## Serine (Or cysteine) proteinase inhibitor, clade A (Alpha-1 antiproteinase, antitrypsin), member 1, like precursor (serpina1l), Danio rerio

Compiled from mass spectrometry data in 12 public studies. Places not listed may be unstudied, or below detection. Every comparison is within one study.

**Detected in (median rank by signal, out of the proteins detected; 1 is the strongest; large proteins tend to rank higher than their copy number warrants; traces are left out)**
  eye	rank 180 of 2700 (1 study)
  atrium	rank 330 of 5300 (1 study)
  heart atrium	rank 140 of 830 (1 study)
  heart	rank 180 of 1200 (1 study)
  liver	rank 620 of 5200 (1 study)
  ventricle	rank 710 of 5000 (1 study)
  larva	rank 1200 of 6000 (1 study)
  testis	rank 670 of 1100 (1 study)
  gastrointestinal tract	rank 870 of 1700 (1 study)
  sperm	rank 1500 of 4700 (1 study)
  larval trunk	rank 2100 of 5700 (1 study)
  embryo	rank 3000 of 7700 (1 study)

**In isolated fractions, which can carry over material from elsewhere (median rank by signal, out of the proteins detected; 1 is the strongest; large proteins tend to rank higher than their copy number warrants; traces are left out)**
  skeletal muscle, mitochondria	rank 200 of 1100 (1 study)

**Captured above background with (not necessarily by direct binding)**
  AHA-labeled (4 mM, 48 h) vs unlabeled control, in BONCAT (DBCO-agarose click) pull-downs from whole zebrafish larvae: 5.1-fold (n=3)